## Homo sapiens Homologous-pairing protein 2 homolog (PSMC3IP) [Q9P2W1]

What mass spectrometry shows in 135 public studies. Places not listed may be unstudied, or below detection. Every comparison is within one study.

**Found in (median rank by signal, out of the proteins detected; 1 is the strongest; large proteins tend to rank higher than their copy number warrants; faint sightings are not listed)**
- iPSC-derived midbrain progenitor cells — no. 330 of 6700 (1 study)
- OVCAR-3 cells — no. 1000 of 7300 (1 study)
- HEK293 Flp-In cells — no. 1300 of 8400 (1 study)
- OV231 cells — no. 1500 of 7200 (1 study)
- OCI-AML2 cells — no. 1200 of 2700 (1 study)
- SK-N-BE(2) cells — no. 2200 of 7600 (1 study)
- MOLT-4 cells — no. 2300 of 6100 (1 study)
- HL-60 cells — no. 2700 of 5600 (2 studies, 2000 to 3300)
- Ishikawa cells — no. 3200 of 6800 (1 study)
- SEM cells — no. 3500 of 8100 (1 study)
- HT-1080 cells — no. 4000 of 8900 (1 study)
- Kasumi-1 cells — no. 2900 of 4500 (1 study)
- Jurkat cells — no. 3600 of 7100 (10 studies, middle half 2200 to 4200)
- NALM-6 cells — no. 4000 of 8100 (1 study)
- T-ALL cells — no. 4000 of 7500 (1 study)
- neural progenitor cells — no. 4000 of 7300 (3 studies, 3700 to 4000)
- SK-N-BE(2)-C cells — no. 3300 of 4700 (1 study)
- SUM159PT cells — no. 3900 of 6400 (3 studies, 3000 to 4900)
- SH-SY5Y cells — no. 4700 of 9400 (5 studies, 4500 to 5700)
- A549 cells — no. 4400 of 8000 (2 studies, 3700 to 5200)
- lymphoma cell lines — no. 4700 of 9100 (1 study)
- SW620 cells — no. 4200 of 7200 (2 studies, 3600 to 4900)
- MAST109 cells — no. 4700 of 8700 (1 study)
- HEK293T cells — no. 4400 of 7800 (10 studies, middle half 3500 to 5000)
- SK-MEL-147 cells — no. 4500 of 8000 (1 study)
- prostate cancer cells — no. 4900 of 9600 (1 study)
- SW480 cells — no. 4700 of 8200 (4 studies, 4300 to 6200)
- embryonic stem cells — no. 4900 of 9000 (3 studies, 4700 to 5600)
- Ramos cells — no. 4200 of 6700 (2 studies, 4000 to 4400)
- K029A cells — no. 4100 of 6300 (1 study)
- LM2 cells — no. 4500 of 7400 (1 study)
- A375 cells — no. 4500 of 7400 (2 studies, 3500 to 5500)
- VL-17A cells — no. 4100 of 6100 (1 study)
- OCI-Ly1 cells — no. 4700 of 7900 (1 study)
- U937 cells — no. 4300 of 6400 (1 study)
- MDA-MB-231 cells — no. 4700 of 7900 (4 studies, 2900 to 6400)
- cancer cell lines — no. 4600 of 7300 (1 study)
- K562 cells — no. 4600 of 7500 (7 studies, 2900 to 5300)
- NCI-H2030 cells — no. 4800 of 7900 (1 study)
- A2780 cells — no. 4700 of 7300 (1 study)
- Flp-In T-REx 293 cells — no. 5000 of 8300 (1 study)
- MCF-7 cells — no. 4900 of 7800 (3 studies, 4800 to 5200)
- H460 cells — no. 4500 of 6500 (1 study)
- LNCaP AI cells — no. 4600 of 6700 (1 study)
- THP-1 cells — no. 4500 of 6600 (2 studies, 4200 to 4900)
- LP-1 cells — no. 5100 of 8100 (1 study)
- HEK293 cells — no. 5100 of 8200 (5 studies, 4900 to 6800)
- MD55A3 cells — no. 5000 of 7700 (1 study)
- 1321N1 cells — no. 5900 of 11000 (1 study)
- HCT116 cells — no. 4900 of 7400 (9 studies, middle half 4500 to 5100)
- HMy2.C1R cells — no. 5000 of 7700 (1 study)
- Flp-In 293 cells — no. 5000 of 7700 (1 study)
- HAP1 cells — no. 5000 of 7600 (3 studies, 4600 to 5900)
- OV81.2 cells — no. 5000 of 7200 (1 study)
- SK-MEL-2 cells — no. 5300 of 8000 (1 study)
- Mast97 cells — no. 5500 of 8700 (1 study)
- foreskin fibroblasts — no. 5600 of 9000 (1 study)
- JJN-3 cells — no. 5500 of 8400 (1 study)
- MV4-11 cells — no. 5500 of 8400 (2 studies, 4300 to 6600)
- induced pluripotent stem cells — no. 5900 of 9600 (1 study)
- OPM-2 cells — no. 5400 of 8100 (1 study)
- HMC3 cells — no. 5500 of 8200 (1 study)
- embryoid bodies — no. 6000 of 9500 (1 study)
- trophectoderm-like cells — no. 5700 of 8600 (1 study)
- LS180 cells — no. 6600 of 11000 (1 study)
- KCNR cells — no. 6100 of 8700 (1 study)
- Merkel cell carcinoma xenograft tumor (Homo sapiens with Mus musculus) — no. 6800 of 11000 (1 study)
- T-REx-293 cells — no. 6200 of 8900 (1 study)
- Huh7 cells — no. 6500 of 9800 (3 studies, 5600 to 6700)
- D283 Med cells — no. 6500 of 9600 (1 study)
- MDA-MB-468 cells — no. 7300 of 11000 (1 study)
- iPSC-derived cardiomyocytes — no. 7600 of 11000 (1 study)

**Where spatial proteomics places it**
- nucleus — NCI-H1568 cells, NCI-H1975 cells, NCI-H2009 cells, NCI-H727 cells, HEK293 cells
- cytosol, including cytoskeleton (UniProt gives nucleus) — HCC827 cells, NCI-H322 cells

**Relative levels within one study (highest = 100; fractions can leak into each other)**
- autonomic ganglia cancer cell lines 100, haematopoietic and lymphoid cancer cell lines 90, esophagus cancer cell lines 45, endometrium cancer cell lines 42, down to pleura cancer cell lines 17
- CAL-51 cells 100, HCC38 cells 69, MCF7 cells 67, T47D cells 64, down to HCC1419 cells 34
- Jurkat cells 100, SK-N-AS cells 53, HEK293T cells 43, CAL-33 cells 41
- fractions of neural stem cells: nucleus 100, whole 27, cytosol 15

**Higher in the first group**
- 22Rv1 prostate cancer cells vs benign RWPE-1 cells, both in MEM, in human 22Rv1 prostate cancer cells vs human RWPE-1 benign prostate epithelial cells: 2.8-fold (n=3)
- EBV infection (2 days) vs uninfected, in primary B cells isolated from human peripheral blood and cultured: 1.5-fold (n=3)
- EBV infection (4 days) vs uninfected, in primary B cells isolated from human peripheral blood and cultured: 13-fold (n=3)
- EBV infection (7 days) vs uninfected, in primary B cells isolated from human peripheral blood and cultured: 11-fold (n=3)
- EBV infection (14 days) vs uninfected, in primary B cells isolated from human peripheral blood and cultured: 7.8-fold (n=3)
- EBV infection (28 days) vs uninfected, in primary B cells isolated from human peripheral blood and cultured: 6.1-fold (n=3)
- alpha variant SARS-CoV-2 (7 days) vs not infected, in human Calu-3 lung adenocarcinoma cells: 1.3-fold (n=3)
- embryoid bodies vs iPSCs, in embryoid bodies differentiated from human hi12 iPSCs vs human hi12 induced pluripotent stem cells: 1.8-fold (n=3)
- BRG1 knockout after 8 months vs early time point, in human HCT116 colorectal cancer cells: 1.3-fold (n=2)
- auxin-induced UPF1 depletion (12 h) vs DMSO, in human HCT116 cells with auxin-inducible degron-tagged UPF1: 1.9-fold (n=3)
- auxin-induced UPF1 depletion (15 h) vs DMSO, in human HCT116 cells with auxin-inducible degron-tagged UPF1: 2.5-fold (n=5)
- auxin-induced UPF1 depletion (18 h) vs DMSO, in human HCT116 cells with auxin-inducible degron-tagged UPF1: 2.2-fold (n=5)
- auxin-induced UPF1 depletion (24 h) vs DMSO, in human HCT116 cells with auxin-inducible degron-tagged UPF1: 1.9-fold (n=4)
- LNCaP prostate cancer cells vs benign RWPE-1 cells, both in MEM, in human LNCaP prostate cancer cells vs human RWPE-1 benign prostate epithelial cells: 1.8-fold (n=3)
- large cell neuroendocrine carcinoma vs adenocarcinoma, in early-stage non-small cell lung cancer tumours: 2.8-fold (n=10)
- long-term estrogen-deprived (LTED) vs parental, both serum-starved and unstimulated, in human MCF7 breast cancer cells: 1.8-fold (n=3)
- long-term estrogen deprivation vs parental regular medium, in human MCF7 breast cancer cells: 1.6-fold (n=3)
- PC3 prostate cancer cells vs benign RWPE-1 cells, both in MEM, in human PC3 prostate cancer cells vs human RWPE-1 benign prostate epithelial cells: 1.8-fold (n=3)

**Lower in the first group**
- gefitinib (48 h) vs untreated, both with control siRNA, in human A431 epidermoid carcinoma cells: 1.3-fold (n=3)
- gefitinib (48 h) vs untreated, both with BCL6 siRNA, in human A431 epidermoid carcinoma cells: 1.3-fold (n=3)
- cortical organoids (IDMA medium) vs undifferentiated iPSCs, in 10-week cortical organoids differentiated from human induced pluripotent stem cells vs human induced pluripotent stem cells (UCLiOO017-A-1 line): quantified only in iPSC (n=3)
- Torin plus ATR inhibitor vs Torin alone, in cultured human cells (FamC set): 1.3-fold (n=4)
- orthochromatic stage vs polychromatophilic stage, in FACS-sorted erythroid cells from in vitro differentiation of human CD34+ hematopoietic stem and progenitor cells: 2.8-fold (n=4)
- 5 µM FRB44 vs untreated, in patient-derived GNS166 glioma stem cells cultured as adherent neural stem cell cultures: 1.6-fold (n=4)
- 5 µM FRB56 vs untreated, in patient-derived GNS166 glioma stem cells cultured as adherent neural stem cell cultures: 1.7-fold (n=4)
- gefitinib-resistant HCC827/GR vs parental HCC827, in human HCC827 lung adenocarcinoma cells: quantified only in HCC827 parental (n=3)
- chronic heat stress 39 °C for 1 day vs 37 °C, wild type, in human HEK293T cells: 1.6-fold (n=3)
- PHD2 and GSTP1 double knockout vs control, in human HT29 colorectal cancer cells: 1.6-fold (n=3)
- replicative senescent vs proliferative, in NP-40-soluble fraction of human IMR90 lung fibroblasts: 4-fold (n=4)
- replicative senescent vs proliferative, both ATP-supplemented, in NP-40-soluble fraction of human IMR90 lung fibroblasts: 4-fold (n=4)
- Inflachromene (5 days) vs untreated, in proliferative early-passage human IMR90 lung fibroblasts: quantified only in untreated (n=3)
- DMAG-17 (3 days) vs untreated, in proliferative early-passage human IMR90 lung fibroblasts: quantified only in untreated (n=3)
- serum starvation (0.01% FBS, 1 day) vs complete medium, in proliferative early-passage human IMR90 lung fibroblasts: quantified only in untreated (n=3)
- hydrogen peroxide (2 h, lysed 24 h later) vs untreated, in proliferative early-passage human IMR90 lung fibroblasts: 1.9-fold (n=3)
- day 7 of neuronal induction vs undifferentiated iPSCs, in human iPSC-derived cells carrying doxycycline-inducible NGN2, cultured feeder-free: quantified only in iPSC (n=3)
- day 14 of neuronal induction vs undifferentiated iPSCs, in human iPSC-derived cells carrying doxycycline-inducible NGN2, cultured feeder-free: 2.2-fold (n=3)
- day 17 of differentiation vs day 0, in human induced pluripotent stem cells differentiated into keratinocytes in culture: quantified only in Day 0 (n=5)
- day 7 of differentiation vs day 0 iPSCs, in human Ff-I01 iPSCs differentiated into hepatocyte-like cells in 2D culture: 1.9-fold (n=3)
- CDS2 knockout vs control sgRNA, in human K562 leukemia cells: 1.8-fold (n=4)
- radioresistant vs parental (radiosensitive), in human MDA-MB-231 triple-negative breast cancer cells: 1.7-fold (n=3)
- palbociclib (24 h) vs DMSO, in human MM.1S multiple myeloma cells: 1.5-fold (n=2)
- 100 nM crenolanib vs DMSO control, in human MOLM-14 acute myeloid leukemia cells: 1.3-fold (n=3)
- crenolanib plus HPI-1 combination vs DMSO control, in human MOLM-14 acute myeloid leukemia cells: 1.6-fold (n=3)
- IFN-γ (48 h) vs no IFN-γ, both with PTP4A1 siRNA, in human NCI-H1944 lung adenocarcinoma cells: 1.5-fold (n=3)
- doxycycline-induced CDS2 knockout vs DMSO vehicle, in human OMM2.5 uveal melanoma cells expressing Cas9 with a doxycycline-inducible CDS2 sgRNA: 3.1-fold (n=3)
- RMC-7977 (168 h) vs DMSO, in human PANC-1 pancreatic cancer cells: 3.1-fold (n=3)
- day 3 vs day 0 of neuronal induction, 2D culture, in human ReNcell neural stem cells differentiated into neurons: 4.7-fold (n=2)
- day 8 vs day 0 of neuronal induction, 2D culture, in human ReNcell neural stem cells differentiated into neurons: 4.8-fold (n=2)
- day 18 vs day 0 of neuronal induction, 2D culture, in human ReNcell neural stem cells differentiated into neurons: 4-fold (n=2)
- day 3 vs day 0 of neuronal induction, 3D culture, in human ReNcell neural stem cells differentiated into neurons: 2.6-fold (n=2); this study has 2 more such comparisons
- FT671 vs DMSO, undifferentiated, in human SH-SY5Y neuroblastoma cells: 2.5-fold (n=3)
- retinoic acid then retinoic acid plus TPA in 10% FBS for 6 days vs undifferentiated, in human SH-SY5Y neuroblastoma cells: 2.2-fold (n=3)
- differentiation for 10 days vs undifferentiated, wild type, in human SH-SY5Y neuroblastoma cells: quantified only in WT undifferentiated (n=3)
- hypoxia vs normoxia, both at pH 7.4, in human SW1222 colorectal cancer cells: 1.6-fold (n=3)
- hypoxia vs normoxia, both at pH 6.4, in human SW1222 colorectal cancer cells: 2-fold (n=3)
- Pladienolide B (1.5 nM, 48 h) vs untreated, in human SW620 colorectal adenocarcinoma cells: 1.4-fold (n=3)
- 2% DMSO vs N2B27 medium without DMSO, in human naive pluripotent stem cells differentiated in 2D culture toward trophectoderm: 1.9-fold
- etoposide-resistant WERI-ETOR vs parental WERI-RB1, in human WERI-RB1 retinoblastoma cells: 1.8-fold (n=5)

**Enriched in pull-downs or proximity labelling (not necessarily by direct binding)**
- CSA-mClover pull-down vs untagged parental cell pull-down, in GFP-Trap pull-downs from chromatin-enriched extracts of human HCT116 cells: 3.1-fold (n=6)

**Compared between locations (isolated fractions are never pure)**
- HepG2 cells vs PH5CH hepatocytes, in Homo sapiens: 1.9-fold lower (n=3)
- nucleus vs whole cell input, in human neural stem cells: 3.6-fold higher (n=4)
- nucleus vs cytosol, in human neural stem cells: 5.7-fold higher (n=4)